Endonuclease domain containing 1 (ENDOD1), Macaca fascicularis

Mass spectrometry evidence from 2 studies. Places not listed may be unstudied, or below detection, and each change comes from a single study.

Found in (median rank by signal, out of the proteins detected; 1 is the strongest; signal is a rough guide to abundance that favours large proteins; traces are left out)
• spinal cord; no. 560 of 5200 (1 study)
• cerebral cortex; no. 1100 of 5300 (1 study)

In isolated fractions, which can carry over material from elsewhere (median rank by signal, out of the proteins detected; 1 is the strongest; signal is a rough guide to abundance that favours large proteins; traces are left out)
• cerebral cortex, synaptosomes; no. 1800 of 7900 (1 study)